Protein composition of human cerebrospinal fluid from patients with vestibular schwannoma

Vestibular schwannoma is a benign tumour that grows from the Schwann cells sheathing the vestibular branch of the eighth cranial nerve, and it makes up about a tenth of intracranial tumours. Cerebrospinal fluid was collected from patients with this tumour, digested with trypsin and analysed by label-free shotgun mass spectrometry. Cerebrospinal fluid is largely filtered from blood plasma, so plasma proteins dominate it, alongside proteins made locally by the brain, meninges and choroid plexus.

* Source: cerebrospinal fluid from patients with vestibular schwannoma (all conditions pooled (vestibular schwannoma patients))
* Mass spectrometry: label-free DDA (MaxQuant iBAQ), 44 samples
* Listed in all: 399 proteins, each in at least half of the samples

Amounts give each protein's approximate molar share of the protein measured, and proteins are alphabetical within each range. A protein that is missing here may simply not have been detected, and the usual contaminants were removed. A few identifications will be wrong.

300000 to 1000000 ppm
* ALB

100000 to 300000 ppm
* HBB

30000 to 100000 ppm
* APOA1
* HBA1
* IGHG1
* PTGDS
* TF

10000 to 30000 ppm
* APOE
* CST3
* IGHA1
* IGHG2
* IGKC
* IGLC2/IGLC3
* IGLL5/IGLC1
* IGLV2-8/IGLV2-11
* ORM1
* SERPINA1

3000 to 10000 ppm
* APOA2
* APOD
* C3
* CLU
* GC
* HP
* HPX
* IGKV4-1
* SERPINA3
* SERPINF1
* TTR

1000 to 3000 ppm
* A2M
* ACTC1/ACTG2/ACTA2/…
* AGT
* AHSG
* APOA4
* APOC1
* APOH
* B2M
* C4A
* CHGB
* FGA
* FGB
* FGG
* GSN
* H2BC4/H2BC21/H2BC11/…
* HBD
* IGHG3
* IGHM
* IGHV3-7
* IGHV3-72
* IGKV1-33/IGKV1D-33
* IGKV2-29/IGKV2D-29
* IGKV3-11/IGKV3D-11
* IGKV3-15
* IGKV3-20
* IGLV3-10/IGLV3-1
* KLK6
* KNG1
* ORM2
* SERPING1
* SPP1

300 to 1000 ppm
* A1BG
* AMBP
* APLP1
* APOC2
* APOC3
* AZGP1
* B4GAT1
* C1QA
* C1QB
* CA1
* CD14
* CD59
* CFB
* CFH
* CHGA
* CLEC3B
* CNDP1
* CP
* DKK3
* EFEMP1
* F2
* FAM3C
* FBLN1
* FN1
* H2AC14/H2AC12/H2AJ/…
* H3-3A/H3-4/H3C1/…
* H4C1
* HRG
* IGFBP6
* IGFBP7
* IGHG4
* IGHV3-30-5/IGHV3-30/IGHV3-23
* IGHV3-43D/IGHV3-9
* IGHV3-74/IGHV3-66/IGHV3-53
* IGHV4-34
* IGHV5-10-1
* IGKV1-5
* IGLV1-51
* IGLV3-19
* IGLV4-69
* IGLV7-46/IGLV7-43
* ITIH2
* ITIH4
* JCHAIN
* LGALS3BP
* LRG1
* NPC2
* PCSK1N
* PIK3IP1
* PLG
* PON1
* PRDX2
* PRNP
* RBP4
* RNASE1
* SAA4
* SERPINC1
* SERPINF2
* SOD1
* SOD3
* THY1
* TMSB4X
* VTN

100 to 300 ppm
* A0A0G2JRQ6 Ig-like domain-containing protein
* AFM
* APOB
* APOL1
* APOM
* APP
* C1QC
* C1R
* C1S
* C4BPA
* C7
* C9
* CA2
* CALM3/CALM2/CALM1
* CD5L
* CFI
* CLSTN1
* CNTN1
* CPE
* CTSD
* ENPP2
* GAPDH
* GM2A
* GPX3
* IGF2
* IGFBP2
* IGHA2
* IGHV1-2
* IGHV1-69/IGHV1-69D
* IGKV1-17
* IGKV1-8/IGKV1-9
* IGKV1D-39/IGKV1-39
* IGKV2-24/IGKV2D-24
* IGKV2-28/IGKV2D-28
* IGLV1-47/IGLV1-44
* IGLV3-21
* IGLV3-25/IGLV3-27
* IGLV8-61
* ITIH1
* LDHB
* LSAMP
* LUM
* LYNX1
* MIF
* NCAM1
* NTM
* OGN
* PEBP1
* PLP1
* PLTP
* PPIA
* PROS1
* PSAP
* RPS27A/UBC
* S100A6
* SCG2
* SCG3
* SERPINA6
* SERPIND1
* SIRPA/SIRPB1
* SPARCL1
* TIMP1
* TPM3
* TUBA1B
* TUBB4B
* VGF
* VIM
* YWHAZ

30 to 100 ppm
* ACTB
* ALDOA
* APCS
* APLP2
* ATP1A3/ATP1A1
* ATP5F1B
* ATP6AP1
* BCAN
* BLVRB
* C4B
* C5
* C6
* C8A
* C8G
* CADM4
* CAT
* CD44
* CD99L2
* CFD
* CFHR1
* CHI3L1
* CHL1
* CKM
* CRTAC1
* DBI
* ECM1
* F12
* GSTP1
* H1-2/H1-4/H1-3/…
* HBG1
* HPR
* IGFBP4
* IGHV1-18
* IGHV2-5
* IGHV3-49
* IGHV3OR15-7
* IGKV1-16
* IGLC7
* IGLV5-45/IGLV5-39
* ISLR
* KLKB1
* LAMP2
* LCAT
* LY6H
* LYZ
* MBP
* MCAM
* MDH1
* MOG
* MYH4
* NEGR1
* NELL2
* NICOL1
* NME2/NME2P1/NME1
* NPTX1
* NPTXR
* NPY
* NRCAM
* OMG
* PATL1
* PCOLCE
* PEBP4
* PENK
* PGLYRP2
* PKM
* PRDX1
* RARRES2
* RNASET2
* S100A4
* SCG5
* SCRG1
* SELENOP
* SEMA7A
* SH3BGRL3
* SLC25A6/SLC25A5
* SPARC
* TIMP2
* TPI1
* TPM1
* TUBB
* TXN
* VSTM2A
* VSTM2B

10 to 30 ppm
* ADAM22
* ADGRL1
* ALCAM
* ALDOC
* ANXA2/ANXA2P2
* ATP5F1A
* BPGM
* BTD
* C2
* C4BPB
* C8B
* CADM1
* CADM3
* CALR
* CD55
* CDH13
* CDH2
* CFL1
* CLTC
* CNTN2
* COL1A1
* COL1A2
* COL6A1
* CPB2
* CPN1
* CPN2
* CRABP1
* CSF1R
* CTSB
* DAG1
* EEF1A1P5/EEF1A1
* ENO1
* EPHA4
* F10
* FCGBP
* FCN3
* FETUB
* GOT1
* HABP2
* HSPA8/HSPA2
* HSPG2
* IGFALS
* IGHV2-26
* IGSF8
* ITIH3
* LMAN2
* MDH2
* MYH13
* MYH2
* MYH6
* NCAM2
* NRXN1
* NUCB1
* OPCML
* PAM
* PARK7
* PGAM1/PGAM2/PGAM4
* PGK1
* PI16
* PLXDC2
* PRDX6
* PRKCSH
* PTPRZ1
* S100B
* SEMA3F
* SERPINA4
* SERPINA7
* SERPINI1
* SEZ6L
* SLC4A1
* TGOLN2
* TUBA1A/TUBA3D/TUBA3C/…
* TUBB2B/TUBB2A

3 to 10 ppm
* ATRN
* AXL
* C16orf89
* CACNA2D1
* CADM2
* CDK5RAP2
* CKB
* CNTFR
* COL18A1
* DPYSL2
* ENDOD1
* F13B
* F9
* FSTL1
* HSP90AA1
* LRRC4B
* MAN1A1
* MEGF8
* MYH7
* NCAN
* NFASC
* NPDC1
* NRXN2
* NRXN3
* PCSK1
* PFN1
* PRCP
* PTPRN
* SELENBP1
* SEZ6
* SHBG
* SPOCK2
* SPTBN1
* STXBP1
* TALDO1
* TGFBI
* TUBA4A
* TUBB3
* WFIKKN2
* YWHAE

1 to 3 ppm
* ANK1
* CD163
* CELSR2
* F5
* GPLD1
* LPA
* NEO1
* PTPRS
* PZP
* RELN
* SERPINA10
* SPTB
* TUBB4A

Albumin, immunoglobulins, apolipoproteins and protease inhibitors from plasma lead the list. Proteins characteristic of cerebrospinal fluid also rank high, including prostaglandin-H2 D-isomerase (beta-trace protein), cystatin C, apolipoprotein D and transthyretin. Hemoglobin subunits rank unusually high for clear fluid and most likely reflect blood that entered some samples during collection.